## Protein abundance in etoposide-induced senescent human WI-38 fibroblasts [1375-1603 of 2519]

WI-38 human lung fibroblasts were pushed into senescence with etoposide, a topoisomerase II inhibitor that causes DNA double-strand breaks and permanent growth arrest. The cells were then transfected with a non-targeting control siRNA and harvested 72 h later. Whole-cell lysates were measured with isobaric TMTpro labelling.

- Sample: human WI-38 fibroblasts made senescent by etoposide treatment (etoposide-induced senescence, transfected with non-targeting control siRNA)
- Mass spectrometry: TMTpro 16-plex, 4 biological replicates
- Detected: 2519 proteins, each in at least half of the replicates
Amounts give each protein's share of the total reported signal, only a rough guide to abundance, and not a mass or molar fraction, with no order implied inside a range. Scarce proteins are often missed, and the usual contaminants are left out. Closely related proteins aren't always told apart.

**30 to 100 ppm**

| symbol | name |
| --- | --- |
| ABCC4 | ATP-binding cassette sub-family C member 4 |
| ABHD10 | Palmitoyl-protein thioesterase ABHD10, mitochondrial |
| ACTR1B | Beta-centractin |
| ADPRS | ADP-ribosylhydrolase ARH3 |
| ADSS2 | Adenylosuccinate synthetase isozyme 2 |
| AGFG1 | Arf-GAP domain and FG repeat-containing protein 1 |
| AIMP2 | Aminoacyl tRNA synthase complex-interacting multifunctional protein 2 |
| ALDH2 | Aldehyde dehydrogenase, mitochondrial |
| AP2S1 | AP-2 complex subunit sigma |
| ARFGAP1 | ADP-ribosylation factor GTPase-activating protein 1 |
| ARG1 | Arginase-1 |
| ARHGAP17 | Rho GTPase-activating protein 17 |
| ARL1 | ADP-ribosylation factor-like protein 1 |
| ARMCX3 | Armadillo repeat-containing X-linked protein 3 |
| ATP2B1 | Plasma membrane calcium-transporting ATPase 1 |
| ATP5MG | ATP synthase F(0) complex subunit g, mitochondrial |
| ATP6AP1 | V-type proton ATPase subunit S1 |
| BAX | Apoptosis regulator BAX |
| BLMH | Bleomycin hydrolase |
| BPGM | Bisphosphoglycerate mutase |
| C11orf68 | UPF0696 protein C11orf68 |
| CACNA2D1 | Voltage-dependent calcium channel subunit alpha-2/delta-1 |
| CASP1 | Caspase-1 |
| CAVIN2 | Caveolae-associated protein 2 |
| CCDC93 | Coiled-coil domain-containing protein 93 |
| CCND1 | G1/S-specific cyclin-D1 |
| CD248 | Endosialin |
| CD276 | CD276 antigen |
| CDH11 | Cadherin-11 |
| CDH2 | Cadherin-2 |
| CISD2 | CDGSH iron-sulfur domain-containing protein 2 |
| CMBL | Carboxymethylenebutenolidase homolog |
| COL4A2 | Collagen alpha-2(IV) chain |
| COPS5 | COP9 signalosome complex subunit 5 |
| COPS6 | COP9 signalosome complex subunit 6 |
| CPOX | Oxygen-dependent coproporphyrinogen-III oxidase, mitochondrial |
| CPSF7 | Cleavage and polyadenylation specificity factor subunit 7 |
| CRELD1 | Protein disulfide isomerase CRELD1 |
| CSNK2A2 | Casein kinase II subunit alpha' |
| CSPG4 | Chondroitin sulfate proteoglycan 4 |
| CSTB | Cystatin-B |
| CTSL | Procathepsin L |
| DAB2 | Disabled homolog 2 |
| DAPK3 | Death-associated protein kinase 3 |
| DCTN6 | Dynactin subunit 6 |
| DDAH2 | Putative hydrolase DDAH2 |
| DDX24 | ATP-dependent RNA helicase DDX24 |
| DHRS7 | Dehydrogenase/reductase SDR family member 7 |
| DNAJA1 | DnaJ homolog subfamily A member 1 |
| DNAJB1 | DnaJ homolog subfamily B member 1 |
| DNAJC10 | DnaJ homolog subfamily C member 10 |
| DNM1L | Dynamin-1-like protein |
| DPM1 | Dolichol-phosphate mannosyltransferase subunit 1 |
| EFHD2 | EF-hand domain-containing protein D2 |
| EIF1AX | Eukaryotic translation initiation factor 1A, X-chromosomal |
| EIF3K | Eukaryotic translation initiation factor 3 subunit K |
| ENDOD1 | Endonuclease domain-containing 1 protein |
| EPHB2 | Ephrin type-B receptor 2 |
| EPN1 | Epsin-1 |
| EPS15L1 | Epidermal growth factor receptor substrate 15-like 1 |
| ERLEC1 | Endoplasmic reticulum lectin 1 |
| ERLIN1 | Erlin-1 |
| FAHD1 | Oxaloacetate tautomerase FAHD1, mitochondrial |
| FAM98A | Protein FAM98A |
| FARP1 | FERM, ARHGEF and pleckstrin domain-containing protein 1 |
| FAS | Tumor necrosis factor receptor superfamily member 6 |
| FAT1 | Protocadherin Fat 1 |
| FBN1 | Fibrillin-1 |
| FKBP11 | Peptidyl-prolyl cis-trans isomerase FKBP11 |
| FKBP15 | FK506-binding protein 15 |
| FKBP8 | Peptidyl-prolyl cis-trans isomerase FKBP8 |
| FNDC3B | Fibronectin type III domain-containing protein 3B |
| FTSJ3 | pre-rRNA 2'-O-ribose RNA methyltransferase FTSJ3 |
| FUBP1 | Far upstream element-binding protein 1 |
| FYCO1 | FYVE and coiled-coil domain-containing protein 1 |
| GFUS | GDP-L-fucose synthase |
| GGCT | Gamma-glutamylcyclotransferase |
| GOLT1B | Vesicle transport protein GOT1B |
| GOPC | Golgi-associated PDZ and coiled-coil motif-containing protein |
| GPS1 | COP9 signalosome complex subunit 1 |
| H2AZ2 | Histone H2A.V |
| HCFC1 | Host cell factor 1 |
| HIBCH | 3-hydroxyisobutyryl-CoA hydrolase, mitochondrial |
| HMGA2 | High mobility group protein HMGI-C |
| HNRNPUL1 | Heterogeneous nuclear ribonucleoprotein U-like protein 1 |
| HSD17B11 | Estradiol 17-beta-dehydrogenase 11 |
| HSPE1 | 10 kDa heat shock protein, mitochondrial |
| HSPG2 | Basement membrane-specific heparan sulfate proteoglycan core protein |
| IDH3B | Isocitrate dehydrogenase [NAD] subunit beta, mitochondrial |
| IFIT5 | Interferon-induced protein with tetratricopeptide repeats 5 |
| INA | Alpha-internexin |
| IVD | Isovaleryl-CoA dehydrogenase, mitochondrial |
| KPNA6 | Importin subunit alpha-7 |
| LDLR | Low-density lipoprotein receptor |
| LRRFIP1 | Leucine-rich repeat flightless-interacting protein 1 |
| LYPLA1 | Acyl-protein thioesterase 1 |
| MAN2B2 | Epididymis-specific alpha-mannosidase |
| MAPRE2 | Microtubule-associated protein RP/EB family member 2 |
| ME2 | NAD-dependent malic enzyme, mitochondrial |
| MEAK7 | MTOR-associated protein MEAK7 |
| MESD | LRP chaperone MESD |
| METAP2 | Methionine aminopeptidase 2 |
| MGLL | Monoglyceride lipase |
| MICOS13 | MICOS complex subunit MIC13 |
| MINK1 | Misshapen-like kinase 1 |
| MOV10 | Helicase MOV-10 |
| MRPL12 | Large ribosomal subunit protein bL12m |
| MTAP | S-methyl-5'-thioadenosine phosphorylase |
| NDUFA4 | Cytochrome c oxidase subunit NDUFA4 |
| NDUFS3 | NADH dehydrogenase [ubiquinone] iron-sulfur protein 3, mitochondrial |
| NEK9 | Serine/threonine-protein kinase Nek9 |
| NIT2 | Omega-amidase NIT2 |
| NNMT | Nicotinamide N-methyltransferase |
| NPC1 | NPC intracellular cholesterol transporter 1 |
| NT5C2 | Cytosolic purine 5'-nucleotidase |
| NUDCD1 | NudC domain-containing protein 1 |
| OSBP | Oxysterol-binding protein 1 |
| OSBPL3 | Oxysterol-binding protein-related protein 3 |
| OXCT1 | Succinyl-CoA:3-ketoacid coenzyme A transferase 1, mitochondrial |
| P3H2 | Prolyl 3-hydroxylase 2 |
| PAFAH1B3 | Platelet-activating factor acetylhydrolase IB subunit alpha1 |
| PAPSS1 | Bifunctional 3'-phosphoadenosine 5'-phosphosulfate synthase 1 |
| PARP14 | Protein mono-ADP-ribosyltransferase PARP14 |
| PBXIP1 | Pre-B-cell leukemia transcription factor-interacting protein 1 |
| PDCD6 | Programmed cell death protein 6 |
| PFDN5 | Prefoldin subunit 5 |
| PHLDB1 | Pleckstrin homology-like domain family B member 1 |
| PHPT1 | 14 kDa phosphohistidine phosphatase |
| PITPNA | Phosphatidylinositol transfer protein alpha isoform |
| PLXNB2 | Plexin-B2 |
| PODXL | Podocalyxin |
| POGLUT3 | Protein O-glucosyltransferase 3 |
| PPFIBP1 | Liprin-beta-1 |
| PPME1 | Protein phosphatase methylesterase 1 |
| PPP1CA | Serine/threonine-protein phosphatase PP1-alpha catalytic subunit |
| PREP | Prolyl endopeptidase |
| PRKAA1 | 5'-AMP-activated protein kinase catalytic subunit alpha-1 |
| PRMT5 | Protein arginine N-methyltransferase 5 |
| PRRC2C | Protein PRRC2C |
| PSMB2 | Proteasome subunit beta type-2 |
| PSMD10 | 26S proteasome non-ATPase regulatory subunit 10 |
| PSME3 | Proteasome activator complex subunit 3 |
| PSTPIP2 | Proline-serine-threonine phosphatase-interacting protein 2 |
| PTPN23 | Tyrosine-protein phosphatase non-receptor type 23 |
| PURA | Transcriptional activator protein Pur-alpha |
| RAB8B | Ras-related protein Rab-8B |
| RALB | Ras-related protein Ral-B |
| RAP1A | Ras-related protein Rap-1A |
| RAP2B | Ras-related protein Rap-2b |
| RBMS2 | RNA-binding motif, single-stranded-interacting protein 2 |
| RDH11 | Retinol dehydrogenase 11 |
| REXO2 | Oligoribonuclease, mitochondrial |
| RFTN1 | Raftlin |
| RHEB | GTP-binding protein Rheb |
| RIC8A | Chaperone Ric-8A |
| RIPK2 | Receptor-interacting serine/threonine-protein kinase 2 |
| RPL13 | Large ribosomal subunit protein eL13 |
| RPL24 | Large ribosomal subunit protein eL24 |
| RPL34 | Large ribosomal subunit protein eL34 |
| RPS10 | Small ribosomal subunit protein eS10 |
| RPS15 | Small ribosomal subunit protein uS19 |
| RPS25 | Small ribosomal subunit protein eS25 |
| RPS6KA3 | Ribosomal protein S6 kinase alpha-3 |
| RRAGA | Ras-related GTP-binding protein A |
| SART3 | Spliceosome associated factor 3, U4/U6 recycling protein |
| SCYL1 | N-terminal kinase-like protein |
| SDC2 | Syndecan-2 |
| SEC61B | Protein transport protein Sec61 subunit beta |
| SEL1L | Protein sel-1 homolog 1 |
| SEPTIN8 | Septin-8 |
| SERPINB2 | Plasminogen activator inhibitor 2 |
| SERPINE2 | Glia-derived nexin |
| SF3A1 | Splicing factor 3A subunit 1 |
| SF3A3 | Splicing factor 3A subunit 3 |
| SFXN1 | Sideroflexin-1 |
| SGTA | Small glutamine-rich tetratricopeptide repeat-containing protein alpha |
| SH3GLB1 | Endophilin-B1 |
| SKIC8 | Superkiller complex protein 8 |
| SLC25A22 | Mitochondrial glutamate carrier 1 |
| SLFN5 | Schlafen family member 5 |
| SLK | STE20-like serine/threonine-protein kinase |
| SNAP23 | Synaptosomal-associated protein 23 |
| SNRPB | Small nuclear ribonucleoprotein-associated proteins B and B' |
| SNRPD2 | Small nuclear ribonucleoprotein Sm D2 |
| SNTB2 | Beta-2-syntrophin |
| SNX18 | Sorting nexin-18 |
| SNX3 | Sorting nexin-3 |
| SNX5 | Sorting nexin-5 |
| SORD | Sorbitol dehydrogenase |
| SRI | Sorcin |
| SRRT | Serrate RNA effector molecule homolog |
| SRSF3 | Serine/arginine-rich splicing factor 3 |
| SRSF6 | Serine/arginine-rich splicing factor 6 |
| ST13 | Hsc70-interacting protein |
| STX7 | Syntaxin-7 |
| STXBP1 | Syntaxin-binding protein 1 |
| SUN2 | SUN domain-containing protein 2 |
| SVIL | Supervillin |
| SYNPO | Synaptopodin |
| TAOK3 | Serine/threonine-protein kinase TAO3 |
| TAP1 | Antigen peptide transporter 1 |
| TJP2 | Tight junction protein 2 |
| TLN2 | Talin-2 |
| TMEM165 | Putative divalent cation/proton antiporter TMEM165 |
| TMEM263 | Transmembrane protein 263 |
| TMEM33 | Transmembrane protein 33 |
| TOLLIP | Toll-interacting protein |
| TOM1 | Target of Myb1 membrane trafficking protein |
| TOMM40 | Mitochondrial import receptor subunit TOM40 homolog |
| TOR1B | Torsin-1B |
| TPBG | Trophoblast glycoprotein |
| TRIM3 | Tripartite motif-containing protein 3 |
| TRIO | Triple functional domain protein |
| TRPV2 | Transient receptor potential cation channel subfamily V member 2 |
| TSFM | Elongation factor Ts, mitochondrial |
| TSG101 | Tumor susceptibility gene 101 protein |
| TSN | Translin |
| TXNDC17 | Thioredoxin domain-containing protein 17 |
| UBA3 | NEDD8-activating enzyme E1 catalytic subunit |
| UBQLN1 | Ubiquilin-1 |
| UPF2 | Regulator of nonsense transcripts 2 |
| WASF2 | Actin-binding protein WASF2 |
| WASHC2A | WASH complex subunit 2A |
| WDFY1 | WD repeat and FYVE domain-containing protein 1 |
| WDR26 | WD repeat-containing protein 26 |
| WDR77 | Methylosome protein WDR77 |
| YBX1 | Y-box-binding protein 1 |
| YIPF5 | Protein YIPF5 |
| YTHDF2 | YTH domain-containing family protein 2 |